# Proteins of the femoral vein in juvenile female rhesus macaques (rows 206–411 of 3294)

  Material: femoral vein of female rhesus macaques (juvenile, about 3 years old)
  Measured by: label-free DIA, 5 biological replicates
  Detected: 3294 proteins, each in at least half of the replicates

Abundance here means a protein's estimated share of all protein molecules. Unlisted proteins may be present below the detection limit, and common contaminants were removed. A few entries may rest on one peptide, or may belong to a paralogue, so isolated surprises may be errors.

| Id | Protein | Abundance (ppm) | Found in |
| --- | --- | --- | --- |
| TUBB1 | Tubulin beta chain | 160 | 5/5 |
| EGK_16293 | Sorbin and SH3 domain-containing protein 2 | 160 | 5/5 |
| RAP1B | small monomeric GTPase | 160 | 5/5 |
| F6V332 |  | 150 | 5/5 |
| EGK_09998 | Complement C3 | 150 | 5/5 |
| EGK_05375 | Malate dehydrogenase | 150 | 5/5 |
| S100A10 | Protein S100-A10 | 150 | 5/5 |
| SFN | 14-3-3 protein sigma | 150 | 5/5 |
| A0A1D5QAU7 |  | 150 | 5/5 |
| CAV1 | Caveolin-1 | 150 | 5/5 |
| LMOD1 | Leiomodin-1 | 150 | 5/5 |
| ANK1 | Ankyrin-1 | 150 | 5/5 |
| EGK_11809 | Histidine-rich glycoprotein | 140 | 5/5 |
| FBLN1 | Fibulin-1 | 140 | 5/5 |
| A0A1D5QJ12 |  | 140 | 5/5 |
| PGM5 | Phosphoglucomutase 5 | 140 | 5/5 |
| CRIP2 | Cysteine-rich protein 2 | 140 | 5/5 |
| RAB1B | small monomeric GTPase | 140 | 5/5 |
| ALDH2 | aldehyde dehydrogenase (NAD(+)) | 140 | 5/5 |
| A0A1D5Q037 | Platelet glycoprotein Ib beta chain | 140 | 5/5 |
| SMTN | Smoothelin | 130 | 5/5 |
| HSPB6 | Heat shock protein beta-6 | 130 | 5/5 |
| PALLD | Palladin | 130 | 5/5 |
| TUBA4A | Tubulin alpha chain | 130 | 5/5 |
| SYNJ2BP | Synaptojanin-2-binding protein | 130 | 5/5 |
| CALR | Calreticulin | 130 | 5/5 |
| A0A1D5Q5I8 |  | 130 | 5/5 |
| EGK_08894 | Beta-2-glycoprotein 1 | 130 | 5/5 |
| SERPING1 | Plasma protease C1 inhibitor | 130 | 5/5 |
| TPM4 | Tropomyosin 4 | 130 | 5/5 |
| A0A1D5Q1G9 |  | 130 | 5/5 |
| C14H11orf91 | CD59 glycoprotein | 120 | 5/5 |
| CPNE3 | Copine-3 | 120 | 5/5 |
| CORO1C | Coronin | 120 | 5/5 |
| RTN4 | Reticulon | 120 | 5/5 |
| LOC721200 | Uncharacterized protein | 120 | 5/5 |
| LDHA | L-lactate dehydrogenase | 120 | 5/5 |
| ASPN | Asporin | 120 | 5/5 |
| CLEC3B | C-type lectin domain family 3 member B | 120 | 5/5 |
| LOC714001 | Histone H2B | 120 | 5/5 |
| F7EZT6 |  | 120 | 5/5 |
| FERMT3 | FERM domain containing kindlin 3 | 120 | 5/5 |
| EFEMP1 | EGF-containing fibulin-like extracellular matrix protein 1 | 120 | 5/5 |
| EGK_14499 | Adenylyl cyclase-associated protein | 110 | 5/5 |
| MSN | Moesin | 110 | 5/5 |
| SRI | Sorcin | 110 | 5/5 |
| RAC1 | small monomeric GTPase | 110 | 5/5 |
| C10orf116 | Adipose specific 2 | 110 | 5/5 |
| SORBS1 | Sorbin and SH3 domain containing 1 | 110 | 5/5 |
| MCAM | Cell surface glycoprotein MUC18 | 110 | 5/5 |
| A0A1D5QS02 |  | 110 | 5/5 |
| RRAS | RAS related | 110 | 5/5 |
| F7AG60 |  | 110 | 5/5 |
| CALM3 | EF-hand calcium-binding domain-containing protein 11 | 110 | 5/5 |
| A0A1D5RG16 |  | 110 | 5/5 |
| MYH14 | Myosin heavy chain 14 | 110 | 5/5 |
| PTGIS | Prostacyclin synthase | 110 | 5/5 |
| ARF1 | ADP-ribosylation factor | 110 | 5/5 |
| EGK_21311 | Thymosin beta-4 | 110 | 5/5 |
| HSPG2 | Basement membrane-specific heparan sulfate proteoglycan core protein | 100 | 5/5 |
| MYO1C | Unconventional myosin-Ic | 100 | 5/5 |
| EGK_06509 | Olfactomedin-like protein 1 | 100 | 5/5 |
| CLU | Clusterin | 100 | 5/5 |
| TNS1 | Tensin 1 | 100 | 5/5 |
| MT-CO2 | Cytochrome c oxidase subunit 2 | 100 | 5/5 |
| GNB2 | Guanine nucleotide-binding protein G(I)/G(S)/G(T) subunit beta-2 | 100 | 5/5 |
| TGFB1I1 | Transforming growth factor beta-1-induced transcript 1 protein | 100 | 5/5 |
| PGAM1 | Phosphoglycerate mutase | 100 | 5/5 |
| BCAM | Basal cell adhesion molecule | 100 | 5/5 |
| SYNM | Synemin | 98 | 5/5 |
| HSPD1 | 60 kDa heat shock protein, mitochondrial | 97 | 5/5 |
| GSTM5 | Glutathione S-transferase | 96 | 5/5 |
| TINAGL1 | Tubulointerstitial nephritis antigen-like isoform 1 | 95 | 5/5 |
| CLIC1 | Chloride intracellular channel protein | 95 | 5/5 |
| RAN | GTP-binding nuclear protein Ran | 95 | 5/5 |
| PYGM | Alpha-1,4 glucan phosphorylase | 94 | 5/5 |
| A0A1D5Q9L1 |  | 94 | 5/5 |
| LASP1 | LIM and SH3 domain protein 1 | 93 | 5/5 |
| LMCD1 | LIM and cysteine-rich domains protein 1 | 92 | 5/5 |
| CFL2 | Cofilin-2 | 92 | 5/5 |
| C4BPA | C4b-binding protein alpha chain | 92 | 5/5 |
| EGK_11240 | Fibronectin type-III domain-containing protein | 91 | 5/5 |
| A0A1D5RJF7 |  | 90 | 5/5 |
| SPTB | Spectrin beta chain | 90 | 5/5 |
| EGK_13841 | Heterogeneous nuclear ribonucleoproteins A2/B1 | 90 | 5/5 |
| SLMAP | Sarcolemmal membrane-associated protein | 90 | 5/5 |
| F6VZ47 |  | 90 | 5/5 |
| ARPC4 | Actin-related protein 2/3 complex subunit 4 | 90 | 5/5 |
| CKM | Creatine kinase M-type | 90 | 5/5 |
| PEBP1 | Phosphatidylethanolamine-binding protein 1 | 89 | 5/5 |
| ALOX15 | Arachidonate 15-lipoxygenase | 89 | 5/5 |
| GSTM1 | Glutathione S-transferase | 89 | 5/5 |
| LDHB | L-lactate dehydrogenase | 89 | 5/5 |
| COTL1 | Coactosin-like protein | 87 | 5/5 |
| VTN | Vitronectin | 87 | 5/5 |
| A0A1D5RC92 |  | 87 | 5/5 |
| CAPN1 | Calpain-1 catalytic subunit | 87 | 5/5 |
| ORM1 | Alpha-1-acid glycoprotein | 87 | 5/5 |
| RAB11B | small monomeric GTPase | 87 | 5/5 |
| HNRNPK | Heterogeneous nuclear ribonucleoprotein K | 86 | 5/5 |
| GNAI2 | Guanine nucleotide-binding protein G(i) subunit alpha-2 | 86 | 5/5 |
| TRAP1 | Heat shock protein 75 kDa, mitochondrial | 86 | 5/5 |
| BLVRA | Biliverdin reductase A | 84 | 5/5 |
| A0A1D5QW32 |  | 84 | 5/5 |
| AMBP | Protein AMBP | 84 | 5/5 |
| SLC25A3 | Solute carrier family 25 member 3 | 83 | 5/5 |
| SERPINC1 | Antithrombin-III | 83 | 5/5 |
| YWHAB | 14-3-3 protein beta/alpha | 82 | 5/5 |
| EGK_14738 | Complement factor B | 82 | 5/5 |
| CP | Ceruloplasmin | 82 | 5/5 |
| F7F0H8 |  | 82 | 5/5 |
| LOC720791 | Ribonuclease inhibitor | 81 | 5/5 |
| UBE2N | E2 ubiquitin-conjugating enzyme | 80 | 5/5 |
| CORO1B | Coronin | 80 | 5/5 |
| EGK_07584 | Transitional endoplasmic reticulum ATPase | 79 | 5/5 |
| CLTC | Clathrin heavy chain | 79 | 5/5 |
| ESD | S-formylglutathione hydrolase | 79 | 5/5 |
| TUBA1B | Tubulin alpha chain | 79 | 5/5 |
| CYCS | Cytochrome c | 78 | 5/5 |
| SAA4 | Serum amyloid A protein | 78 | 5/5 |
| ETFB | Electron transfer flavoprotein subunit beta | 78 | 5/5 |
| SEPTIN11 | Septin | 78 | 5/5 |
| A0A1D5RB13 |  | 77 | 5/5 |
| A0A1D5QKD0 |  | 77 | 5/5 |
| ILK | Scaffold protein ILK | 77 | 5/5 |
| PDIA3 | Protein disulfide-isomerase | 77 | 5/5 |
| ITIH2 | Inter-alpha-trypsin inhibitor heavy chain 2 | 76 | 5/5 |
| LTF | Lactotransferrin | 76 | 5/5 |
| A0A1D5Q9M8 |  | 76 | 5/5 |
| EGK_18884 | Ankyrin-1 | 75 | 5/5 |
| GPI | Glucose-6-phosphate isomerase | 73 | 5/5 |
| ANXA7 | Annexin | 73 | 5/5 |
| GLRX | Glutaredoxin-1 | 73 | 5/5 |
| EIF4G3 | Eukaryotic translation initiation factor 4 gamma 3 | 73 | 5/5 |
| Q9TS71 | CALRETICULIN=RUBELLA virus RNA binding protein | 73 | 5/5 |
| GPX1 | Glutathione peroxidase | 72 | 5/5 |
| LAMA4 | Laminin subunit alpha-4 | 72 | 5/5 |
| A0A1D5Q0T7 |  | 72 | 5/5 |
| EGK_05014 | Low molecular weight phosphotyrosine protein phosphatase | 71 | 5/5 |
| VWF | von Willebrand factor | 71 | 5/5 |
| EGK_01830 | Complement factor H | 71 | 5/5 |
| CCT8 | T-complex protein 1 subunit theta | 71 | 5/5 |
| H2AC21 | Histone H2A | 71 | 5/5 |
| FERMT2 | Fermitin family homolog 2 isoform 2 | 71 | 5/5 |
| GP9 | Glycoprotein IX platelet | 71 | 5/5 |
| HIST1H4H | Histone H4 | 70 | 4/5 |
| TF | Serotransferrin | 69 | 5/5 |
| C6KGT1 | Hemoglobin subunit beta | 69 | 5/5 |
| H9H302 | Immunoglobulin lambda variable 3-9 | 69 | 5/5 |
| A0A1D5QIR6 |  | 68 | 5/5 |
| COPG2 | Coatomer subunit gamma | 68 | 4/5 |
| ITGB3 | Integrin beta | 68 | 5/5 |
| THY1 | Thy-1 membrane glycoprotein | 67 | 5/5 |
| A0A1D5QKS6 |  | 67 | 5/5 |
| COL18A1 | Collagen alpha-1(XVIII) chain isoform 2 | 67 | 5/5 |
| GOT2 | Aspartate aminotransferase | 66 | 5/5 |
| MFGE8 | Lactadherin isoform a | 66 | 5/5 |
| USP7 | Ubiquitin carboxyl-terminal hydrolase 7 | 66 | 5/5 |
| PDLIM7 | PDZ and LIM domain 7 | 65 | 5/5 |
| ALDH1A1 | aldehyde dehydrogenase (NAD(+)) | 65 | 5/5 |
| AHCY | Adenosylhomocysteinase | 65 | 5/5 |
| HSPA5 | Endoplasmic reticulum chaperone BIP | 65 | 5/5 |
| EGK_21164 | Ig-like domain-containing protein | 65 | 4/5 |
| KATNAL2 | Katanin p60 ATPase-containing subunit A-like 2 | 65 | 5/5 |
| PTMS | Parathymosin | 65 | 5/5 |
| EGK_19921 | Sorbin and SH3 domain containing 1 | 65 | 5/5 |
| MYADM | Myeloid-associated differentiation marker | 64 | 5/5 |
| A0A1D5QBY1 |  | 64 | 5/5 |
| GNA13 | G protein subunit alpha 13 | 64 | 5/5 |
| F6UVF4 |  | 64 | 5/5 |
| CAPZA2 | F-actin-capping protein subunit alpha | 63 | 5/5 |
| ALDH1B1 | aldehyde dehydrogenase (NAD(+)) | 63 | 5/5 |
| EGK_05707 | Ig-like domain-containing protein | 63 | 5/5 |
| MACROH2A1 | MacroH2A.1 histone | 62 | 5/5 |
| EGK_17828 | Isocitrate dehydrogenase [NADP] | 62 | 5/5 |
| CAPZB | F-actin-capping protein subunit beta | 62 | 5/5 |
| SLC25A6 | ADP/ATP translocase | 61 | 5/5 |
| GSTO1 | Glutathione S-transferase omega | 61 | 5/5 |
| ANXA4 | Annexin | 61 | 5/5 |
| A0A1D5R6M4 |  | 61 | 5/5 |
| A0A1D5QNL2 |  | 61 | 5/5 |
| PPP2CB | Serine/threonine-protein phosphatase | 60 | 5/5 |
| APOC1B | Apolipoprotein C-I, basic form | 60 | 5/5 |
| AKR1C1 | Aldo-keto reductase family 1 member C1 | 60 | 5/5 |
| KNG1 | Kininogen 1 | 60 | 5/5 |
| F6T0E0 |  | 60 | 5/5 |
| GDI2 | Rab GDP dissociation inhibitor | 60 | 5/5 |
| F7HH64 |  | 60 | 5/5 |
| HSD17B10 | 3-hydroxyacyl-CoA dehydrogenase type-2 | 60 | 5/5 |
| VDAC2 | Non-selective voltage-gated ion channel VDAC2 | 60 | 5/5 |
| EGK_14448 | Peptidyl-prolyl cis-trans isomerase | 59 | 5/5 |
| ITGA1 | Integrin alpha-1 | 59 | 5/5 |
| APOC2 | Apolipoprotein C-II | 59 | 5/5 |
| A0A1D5Q507 |  | 59 | 5/5 |
| F6QPG9 |  | 59 | 5/5 |
| CAVIN2 | Caveolae associated protein 2 | 59 | 5/5 |
| A0A1D5R724 |  | 58 | 5/5 |
| SLC25A4 | ADP/ATP translocase | 58 | 5/5 |
| DLST | Dihydrolipoyllysine-residue succinyltransferase component of 2-oxoglutarate dehydrogenase complex, mitochondrial | 58 | 5/5 |
| GDI1 | Rab GDP dissociation inhibitor | 58 | 5/5 |
| ACTR3 | Actin-related protein 3 | 58 | 5/5 |
| F7FQN1 |  | 58 | 5/5 |
| SPTA1 | Spectrin alpha chain, erythrocytic 1 | 57 | 5/5 |
| A0A1D5RBQ9 |  | 57 | 5/5 |
| A0A1D5QWZ3 |  | 57 | 5/5 |
| PLEC | Plectin | 56 | 5/5 |